Title: Proteins in Percoll-purified mitochondria from mouse brain (1 to 307 of 3072)

Mitochondria were isolated from whole brains of adult C57BL/6N mice of both sexes by differential centrifugation and then purified further on a Percoll density gradient. The purified organelles were digested and analysed by label-free mass spectrometry. Brain homogenates also contain pinched-off nerve terminals (synaptosomes) that sediment with mitochondria.

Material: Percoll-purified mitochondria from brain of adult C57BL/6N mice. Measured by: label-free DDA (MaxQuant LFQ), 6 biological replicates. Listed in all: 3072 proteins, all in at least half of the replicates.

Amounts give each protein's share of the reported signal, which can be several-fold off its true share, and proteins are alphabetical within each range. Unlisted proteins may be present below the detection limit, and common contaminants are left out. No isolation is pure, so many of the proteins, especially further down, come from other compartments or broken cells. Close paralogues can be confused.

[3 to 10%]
Atp5f1b (ATP synthase F(1) complex catalytic subunit beta, mitochondrial).

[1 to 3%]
Aco2 (Aconitate hydratase, mitochondrial); Actg1 (Actin, cytoplasmic 2); Atp1a2 (Sodium/potassium-transporting ATPase subunit alpha-2); Atp5f1a (ATP synthase F(1) complex subunit alpha, mitochondrial); Hspd1 (60 kDa heat shock protein, mitochondrial); Mdh2 (Malate dehydrogenase, mitochondrial); Slc25a4 (ADP/ATP translocase 1).

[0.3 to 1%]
Abat (4-aminobutyrate aminotransferase, mitochondrial); Acat1 (Acetyl-CoA acetyltransferase, mitochondrial); Aldoa (Fructose-bisphosphate aldolase A); Atp1a3 (Sodium/potassium-transporting ATPase subunit alpha-3); Atp1b1 (Sodium/potassium-transporting ATPase subunit beta-1); Atp5pb (ATP synthase peripheral stalk subunit b, mitochondrial); Atp5pd (ATP synthase peripheral stalk subunit d, mitochondrial); Atp5po (ATP synthase peripheral stalk subunit OSCP, mitochondrial); Atp6v1a (V-type proton ATPase catalytic subunit A); Basp1 (Brain acid soluble protein 1); Calm3/Calm2/Calm1 (Calmodulin-3); Cend1 (Cell cycle exit and neuronal differentiation protein 1); Ckb (Creatine kinase B-type); Ckmt1 (Creatine kinase U-type, mitochondrial); Cltc (Clathrin heavy chain 1); Cox4i1 (Cytochrome c oxidase subunit 4 isoform 1, mitochondrial); Cox5a (Cytochrome c oxidase subunit 5A, mitochondrial); Cox5b (Cytochrome c oxidase subunit 5B, mitochondrial); Cox6c (Cytochrome c oxidase subunit 6C).
Cs (Citrate synthase, mitochondrial); Cyc1 (Cytochrome c1, heme protein, mitochondrial); Dlat (Dihydrolipoyllysine-residue acetyltransferase component of pyruvate dehydrogenase complex, mitochondrial); Dld (Dihydrolipoyl dehydrogenase, mitochondrial); Dnm1 (Dynamin-1); Dpysl2 (Dihydropyrimidinase-related protein 2); Eno1 (Alpha-enolase); Eno2 (Gamma-enolase); Fh (Fumarate hydratase, mitochondrial); Gapdh (Glyceraldehyde-3-phosphate dehydrogenase); Gatd3 (Glutamine amidotransferase-like class 1 domain-containing protein 3, mitochondrial); Glud1 (Glutamate dehydrogenase 1, mitochondrial); Got2 (Aspartate aminotransferase, mitochondrial); Hk1 (Hexokinase-1); Hspa8 (Heat shock cognate 71 kDa protein); Hspa9 (Stress-70 protein, mitochondrial); Hspe1 (10 kDa heat shock protein, mitochondrial); Idh3a (Isocitrate dehydrogenase [NAD] subunit alpha, mitochondrial); Idh3b (Isocitrate dehydrogenase).
Immt (MICOS complex subunit Mic60); Mtco2 (Cytochrome c oxidase subunit 2); Ndufs1 (NADH-ubiquinone oxidoreductase 75 kDa subunit, mitochondrial); Nsf (Vesicle-fusing ATPase); Ogdh (2-oxoglutarate dehydrogenase complex component E1); Oxct1 (Succinyl-CoA:3-ketoacid coenzyme A transferase 1, mitochondrial); Pc (Pyruvate carboxylase, mitochondrial); Pdha1 (Pyruvate dehydrogenase E1 component subunit alpha, somatic form, mitochondrial); Pdhb (Pyruvate dehydrogenase E1 component subunit beta, mitochondrial); Pkm (Pyruvate kinase PKM); Ppia (Peptidyl-prolyl cis-trans isomerase A); Prdx5 (Peroxiredoxin-5, mitochondrial); Sdha (Succinate dehydrogenase [ubiquinone] flavoprotein subunit, mitochondrial); Slc25a12 (Electrogenic aspartate/glutamate antiporter SLC25A12, mitochondrial); Slc25a3 (Solute carrier family 25 member 3); Sod2 (Superoxide dismutase [Mn], mitochondrial); Sptan1 (Spectrin alpha chain, non-erythrocytic 1); Sptbn1 (Spectrin beta chain, non-erythrocytic 1); Stx1b (Syntaxin-1B).
Stxbp1 (Syntaxin-binding protein 1); Syn1 (Synapsin-1); Tpi1 (Triosephosphate isomerase); Tuba4a (Tubulin alpha-4A chain); Tubb2a (Tubulin beta-2A chain); Tubb4b (Tubulin beta-4B chain); Tufm (Elongation factor Tu, mitochondrial); Uqcrc1 (Cytochrome b-c1 complex subunit 1, mitochondrial); Uqcrc2 (Cytochrome b-c1 complex subunit 2, mitochondrial); Vdac1 (Non-selective voltage-gated ion channel VDAC1); Vdac2 (Non-selective voltage-gated ion channel VDAC2); Ywhaz (14-3-3 protein zeta/delta).

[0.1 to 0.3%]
Acadl (Long-chain specific acyl-CoA dehydrogenase, mitochondrial); Actc1 (Actin, alpha cardiac muscle 1); Aldh2 (Aldehyde dehydrogenase, mitochondrial); Aldh5a1 (Succinate-semialdehyde dehydrogenase, mitochondrial); Aldh6a1 (Methylmalonate-semialdehyde/malonate-semialdehyde dehydrogenase [acylating], mitochondrial); Aldoc (Fructose-bisphosphate aldolase C); Ank2 (Ankyrin 2, brain); Ap2a1 (AP-2 complex subunit alpha-1); Ap2b1 (AP-2 complex subunit beta); Atp1a1 (Sodium/potassium-transporting ATPase subunit alpha-1); Atp2b2 (Plasma membrane calcium-transporting ATPase 2); Atp5c1 (ATP synthase subunit gamma); Atp5f1d (ATP synthase F(1) complex subunit delta, mitochondrial); Atp5if1 (ATPase inhibitor, mitochondrial); Atp5pf (ATP synthase peripheral stalk subunit F6, mitochondrial).
Atp6v0a1 (V-type proton ATPase 116 kDa subunit a 1); Atp6v1b2 (V-type proton ATPase subunit B, brain isoform); Atp6v1e1 (V-type proton ATPase subunit E 1); Bdh1 (D-beta-hydroxybutyrate dehydrogenase, mitochondrial); Bin1 (Myc box-dependent-interacting protein 1); Bsn (Protein bassoon); Camk2a (Calcium/calmodulin-dependent protein kinase type II subunit alpha); Camk2b (Calcium/calmodulin-dependent protein kinase type II subunit beta); Cfl1 (Cofilin-1); Chchd3 (MICOS complex subunit Mic19); Cisd1 (CDGSH iron-sulfur domain-containing protein 1); Cnp (2',3'-cyclic-nucleotide 3'-phosphodiesterase); Cntn1 (Contactin-1); Cox6a1 (Cytochrome c oxidase subunit 6A1, mitochondrial); Cox6b1 (Cytochrome c oxidase subunit 6B1).
Cox7a2 (Cytochrome c oxidase subunit 7A2, mitochondrial); Dlst (Dihydrolipoyllysine-residue succinyltransferase component of 2-oxoglutarate dehydrogenase complex, mitochondrial); Dync1h1 (Cytoplasmic dynein 1 heavy chain 1); Echs1 (Enoyl-CoA hydratase, mitochondrial); Etfa (Electron transfer flavoprotein subunit alpha, mitochondrial); Gap43 (Neuromodulin); Gls (Glutaminase kidney isoform, mitochondrial); Glul (Glutamine synthetase); Gnao1 (Guanine nucleotide-binding protein G(o) subunit alpha); Gnb1 (Guanine nucleotide-binding protein G(I)/G(S)/G(T) subunit beta-1); Got1 (Aspartate aminotransferase, cytoplasmic); Gpd2 (Glycerol-3-phosphate dehydrogenase, mitochondrial); Gpi (Glucose-6-phosphate isomerase); Hadha (Trifunctional enzyme subunit alpha, mitochondrial); Hadhb (Trifunctional enzyme subunit beta, mitochondrial).
Hsp90aa1 (Heat shock protein HSP 90-alpha); Hsp90ab1 (Heat shock protein HSP 90-beta); Hspa5 (Endoplasmic reticulum chaperone BiP); Idh2 (Isocitrate dehydrogenase [NADP], mitochondrial); Idh3g (Isocitrate dehydrogenase [NAD] subunit gamma 1, mitochondrial); Ldhb (L-lactate dehydrogenase B chain); Letm1 (Mitochondrial proton/calcium exchanger protein); Lrpprc (Leucine-rich PPR motif-containing protein, mitochondrial); Map6 (Microtubule-associated protein 6); Mbp (Myelin basic protein); Mdh1 (Malate dehydrogenase, cytoplasmic); Ncam1 (Neural cell adhesion molecule 1); Ndufa10 (NADH dehydrogenase [ubiquinone] 1 alpha subcomplex subunit 10, mitochondrial); Ndufa4 (Cytochrome c oxidase subunit NDUFA4); Ndufa6 (NADH dehydrogenase [ubiquinone] 1 alpha subcomplex subunit 6).
Ndufa8 (NADH dehydrogenase [ubiquinone] 1 alpha subcomplex subunit 8); Ndufa9 (NADH dehydrogenase [ubiquinone] 1 alpha subcomplex subunit 9, mitochondrial); Ndufab1 (Acyl carrier protein, mitochondrial); Ndufb10 (NADH dehydrogenase [ubiquinone] 1 beta subcomplex subunit 10); Ndufs2 (NADH dehydrogenase [ubiquinone] iron-sulfur protein 2, mitochondrial); Ndufs3 (NADH dehydrogenase [ubiquinone] iron-sulfur protein 3, mitochondrial); Ndufs4 (NADH dehydrogenase [ubiquinone] iron-sulfur protein 4, mitochondrial); Ndufs6 (NADH dehydrogenase [ubiquinone] iron-sulfur protein 6, mitochondrial); Ndufv1 (NADH dehydrogenase [ubiquinone] flavoprotein 1, mitochondrial); Ndufv2 (NADH dehydrogenase [ubiquinone] flavoprotein 2, mitochondrial); Nipsnap1 (Protein NipSnap homolog 1); Nipsnap2 (Protein NipSnap homolog 2); Ogdhl (2-oxoglutarate dehydrogenase-like, mitochondrial); Opa1 (Dynamin-like GTPase OPA1, mitochondrial); Pacsin1 (Protein kinase C and casein kinase substrate in neurons protein 1).
Pclo (Protein piccolo); Pdhx (Pyruvate dehydrogenase protein X component, mitochondrial); Pgam1 (Phosphoglycerate mutase 1); Pgk1 (Phosphoglycerate kinase 1); Phb1 (Prohibitin 1); Phb2 (Prohibitin-2); Ppp3ca (Protein phosphatase 3 catalytic subunit alpha); Prdx3 (Thioredoxin-dependent peroxide reductase, mitochondrial); Sdhb (Succinate dehydrogenase [ubiquinone] iron-sulfur subunit, mitochondrial); Septin5 (Septin-5); Septin7 (Septin); Sfxn3 (Sideroflexin-3); Slc1a2 (Excitatory amino acid transporter 2); Slc25a11 (Mitochondrial 2-oxoglutarate/malate carrier protein); Slc25a22 (Mitochondrial glutamate carrier 1).
Slc25a5 (ADP/ATP translocase 2); Snap25 (Synaptosomal-associated protein 25); Snap91 (Clathrin coat assembly protein AP180); Snca (Alpha-synuclein); Sod1 (Superoxide dismutase [Cu-Zn]); Sucla2 (Succinate--CoA ligase [ADP-forming] subunit beta, mitochondrial); Suclg1 (Succinate--CoA ligase [ADP/GDP-forming] subunit alpha, mitochondrial); Syn2 (Synapsin-2); Syp (Synaptophysin); Syt1 (Synaptotagmin-1); Thy1 (Thy-1 membrane glycoprotein); Tomm70 (Mitochondrial import receptor subunit TOM70); Tuba1c (Tubulin alpha-1C chain); Tubb1 (Tubulin beta-1 chain); Tubb3 (Tubulin beta-3 chain).
Uchl1 (Ubiquitin carboxyl-terminal hydrolase isozyme L1); Uqcrb (Cytochrome b-c1 complex subunit 7); Uqcrfs1 (Cytochrome b-c1 complex subunit Rieske, mitochondrial); Uqcrh (Cytochrome b-c1 complex subunit 6, mitochondrial); Vdac3 (Non-selective voltage-gated ion channel VDAC3); Ywhab (14-3-3 protein beta/alpha); Ywhae (14-3-3 protein epsilon); Ywhag (14-3-3 protein gamma).

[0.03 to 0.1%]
Acaa2 (3-ketoacyl-CoA thiolase, mitochondrial); Acad9 (Complex I assembly factor ACAD9, mitochondrial); Acsf2 (Medium-chain acyl-CoA ligase ACSF2, mitochondrial); Afg3l2 (Mitochondrial inner membrane m-AAA protease component AFG3L2); Ahcyl1 (S-adenosylhomocysteine hydrolase-like protein 1); Aifm1 (Apoptosis-inducing factor 1, mitochondrial); Ak3 (GTP:AMP phosphotransferase AK3, mitochondrial); Aldh7a1 (Alpha-aminoadipic semialdehyde dehydrogenase); Amph (Amphiphysin); Ap1b1 (AP-1 complex subunit beta-1); Ap2a2 (AP-2 complex subunit alpha-2); Ap2m1 (AP-2 complex subunit mu); Arf1/Arf3/Arf2 (ADP-ribosylation factor 1); Atp1b2 (Sodium/potassium-transporting ATPase subunit beta-2); Atp2b1 (Plasma membrane calcium-transporting ATPase 1); Atp5me (ATP synthase F(0) complex subunit e, mitochondrial); Atp5mg (ATP synthase F(0) complex subunit g, mitochondrial); Atp6v0d1 (V-type proton ATPase subunit d 1).
Atp6v1c1 (V-type proton ATPase subunit C 1); Atp6v1h (V-type proton ATPase subunit H); Auh (Methylglutaconyl-CoA hydratase, mitochondrial); C1qbp (Complement component 1 Q subcomponent-binding protein, mitochondrial); Ca2 (Carbonic anhydrase 2); Cadm3 (Cell adhesion molecule 3); Cadps (Calcium-dependent secretion activator 1); Calr (Calreticulin); Canx (Calnexin); Clta (Clathrin light chain); Cltb (Clathrin light chain B); Coro1a (Coronin-1A); Crmp1 (Dihydropyrimidinase-related protein 1); Ctsb (Cathepsin B); Ctsd (Cathepsin D); Cycs (Cytochrome c, somatic); Dlg4 (Disks large homolog 4); Eef1a1 (Elongation factor 1-alpha 1).
Epb41l3 (Band 4.1-like protein 3); Etfb (Electron transfer flavoprotein subunit beta); Etfdh (Electron transfer flavoprotein-ubiquinone oxidoreductase, mitochondrial); Gdap1 (Ganglioside-induced differentiation-associated protein 1); Gdi1 (Rab GDP dissociation inhibitor alpha); Gdi2 (Rab GDP dissociation inhibitor beta); Gnai2 (Guanine nucleotide-binding protein G(i) subunit alpha-2); Gstm1 (Glutathione S-transferase Mu 1); Hadh (Hydroxyacyl-coenzyme A dehydrogenase, mitochondrial); Hibch (3-hydroxyisobutyryl-CoA hydrolase, mitochondrial); Hsd17b10 (3-hydroxyacyl-CoA dehydrogenase type-2); Hspa4 (Heat shock 70 kDa protein 4); Iars2 (Isoleucine--tRNA ligase, mitochondrial); Ivd (Isovaleryl-CoA dehydrogenase, mitochondrial); Ldha (L-lactate dehydrogenase A chain); Lonp1 (Lon protease homolog, mitochondrial); Map1b (Microtubule-associated protein 1B); Mtx2 (Metaxin-2).
Myh10 (Myosin-10); Myo5a (Unconventional myosin-Va); Napb (Beta-soluble NSF attachment protein); Ndrg2 (Protein NDRG2); Ndufa12 (NADH dehydrogenase [ubiquinone] 1 alpha subcomplex subunit 12); Ndufa13 (NADH dehydrogenase [ubiquinone] 1 alpha subcomplex subunit 13); Ndufa2 (NADH dehydrogenase [ubiquinone] 1 alpha subcomplex subunit 2); Ndufa5 (NADH dehydrogenase [ubiquinone] 1 alpha subcomplex subunit 5); Ndufa7 (NADH dehydrogenase [ubiquinone] 1 alpha subcomplex subunit 7); Ndufb3 (NADH dehydrogenase [ubiquinone] 1 beta subcomplex subunit 3); Ndufb7 (NADH dehydrogenase [ubiquinone] 1 beta subcomplex subunit 7); Ndufb8 (NADH dehydrogenase [ubiquinone] 1 beta subcomplex subunit 8, mitochondrial); Ndufb9 (NADH dehydrogenase [ubiquinone] 1 beta subcomplex subunit 9); Ndufc2 (NADH dehydrogenase [ubiquinone] 1 subunit C2); Ndufs5 (NADH dehydrogenase [ubiquinone] iron-sulfur protein 5); Ndufs7 (NADH dehydrogenase [ubiquinone] iron-sulfur protein 7, mitochondrial); Ndufs8 (NADH dehydrogenase [ubiquinone] iron-sulfur protein 8, mitochondrial); Nfasc (Neurofascin).
Nnt (NAD(P) transhydrogenase, mitochondrial); Npepps (Puromycin-sensitive aminopeptidase); Nptn (Neuroplastin); Oat (Ornithine aminotransferase, mitochondrial); Opcml (Opioid binding protein/cell adhesion molecule-like); Pcca (Propionyl-CoA carboxylase alpha chain, mitochondrial); Pdia3 (Protein disulfide-isomerase A3); Pebp1 (Phosphatidylethanolamine-binding protein 1); Pfkm (ATP-dependent 6-phosphofructokinase, muscle type); Plec (Plectin); Plp1 (Myelin proteolipid protein); Ppa2 (Inorganic pyrophosphatase 2, mitochondrial); Ppp2r1a (Serine/threonine-protein phosphatase 2A 65 kDa regulatory subunit A alpha isoform); Ppp3r1 (Calcineurin subunit B type 1); Prdx2 (Peroxiredoxin-2); Prdx6 (Peroxiredoxin-6); Rab1a (small monomeric GTPase); Rab3a (Ras-related protein Rab-3A).
Rac1 (Ras-related C3 botulinum toxin substrate 1); Rtn1 (Reticulon-1); Samm50 (Sorting and assembly machinery component 50 homolog); Septin3 (Neuronal-specific septin-3); Septin6 (Septin-6); Sfxn5 (Sideroflexin-5); Sh3gl2 (Endophilin-A1); Slc3a2 (Amino acid transporter heavy chain SLC3A2); Slc6a11 (Sodium- and chloride-dependent GABA transporter 3); Sncb (Beta-synuclein); Sncg (Gamma-synuclein); Sptbn2 (Spectrin beta chain); Stip1 (Stress-induced-phosphoprotein 1); Stx1a (Syntaxin-1A); Sv2a (Synaptic vesicle glycoprotein 2A); Timm9 (Mitochondrial import inner membrane translocase subunit Tim9); Tkt (Transketolase); Tppp (Tubulin polymerization-promoting protein).
Tst (Thiosulfate sulfurtransferase); Tubb4a (Tubulin beta-4A chain); Tubb5 (Tubulin beta-5 chain); Uba1 (Ubiquitin-like modifier-activating enzyme 1); Uqcrq (Cytochrome b-c1 complex subunit 8); Vamp2 (Vesicle-associated membrane protein 2); Vcp (Transitional endoplasmic reticulum ATPase); Wdr1 (WD repeat-containing protein 1); Ywhaq (14-3-3 protein theta).

ATP synthase F1 subunits, aconitase and malate dehydrogenase head the list, alongside brain-type mitochondrial proteins such as 4-aminobutyrate aminotransferase and the glutamate/aspartate carrier SLC25A12, and the ubiquitous creatine kinase CKMT1. Neural and synaptic proteins such as Na+/K+-ATPase alpha-2 (glial) and alpha-3 (neuronal), syntaxin-binding protein 1, synapsin-1, spectrins and tubulins also rank high. This fits synaptosomes and cytoskeleton carried into the preparation, so not every protein here is mitochondrial.